**PF3D7_1014600 (Transcriptional coactivator ADA2) in Plasmodium falciparum**

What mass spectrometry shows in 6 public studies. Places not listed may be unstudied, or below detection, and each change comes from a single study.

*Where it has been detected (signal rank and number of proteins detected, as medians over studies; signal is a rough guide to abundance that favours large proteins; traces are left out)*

- cultured cells (Plasmodium falciparum with Homo sapiens); no. 520 of 2500 (1 study)
- gametocytes; no. 750 of 4300 (1 study)
- asexual blood stage (Plasmodium falciparum with Homo sapiens); no. 1200 of 5900 (1 study)
- cultured cells; no. 1400 of 3800 (2 studies, 910 to 2000)

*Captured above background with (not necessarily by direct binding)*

- GFP-trap pull-downs from nuclear extract of mixed-stage asexual Plasmodium falciparum 3D7 parasites; PHD2-GFP pull-down vs control beads: 19× (n=4)
- GFP-trap pull-downs from nuclear extract of mixed-stage asexual Plasmodium falciparum 3D7 parasites; BDP1-GFP pull-down vs control beads: 3.5× (n=4)
- GFP-trap pull-downs from nuclear extract of mixed-stage asexual Plasmodium falciparum 3D7 parasites; PF3D7_0306100-GFP pull-down vs control beads: 6.1× (n=4)
- GFP-trap pull-downs from nuclear extract of mixed-stage asexual Plasmodium falciparum 3D7 parasites; PF3D7_1225200-GFP pull-down vs control beads: 8.3× (n=4); this study has 3 more such comparisons
- streptavidin pull-downs from schizont-stage Plasmodium falciparum NF54 parasites cultured in human erythrocytes; PfSAMS-GFP-BirA pull-down vs wild-type NF54 control pull-down: quantified only in PfSAMS BioID (n=3)